Title: ITSN2 (Intersectin 2), Sus scrofa

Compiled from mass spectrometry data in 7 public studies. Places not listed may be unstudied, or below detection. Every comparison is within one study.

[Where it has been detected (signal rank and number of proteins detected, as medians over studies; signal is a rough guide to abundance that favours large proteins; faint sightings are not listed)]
  caudate nucleus	#2500 of 5100 (1 study)
  anterior pituitary cells	#2900 of 6400 (1 study)
  cerebral cortex	#2400 of 4600 (1 study)
  pancreatic ductal organoids	#3300 of 8300 (1 study)
  kidney	#2200 of 3300 (1 study)
  lung	#3000 of 6100 (1 study)
  lung	#2900 of 4600 (1 study)
  left ventricle	#3200 of 5000 (1 study)
  right atrium	#3300 of 5200 (1 study)
  left atrium	#3500 of 5200 (1 study)
  right ventricle	#3500 of 5000 (1 study)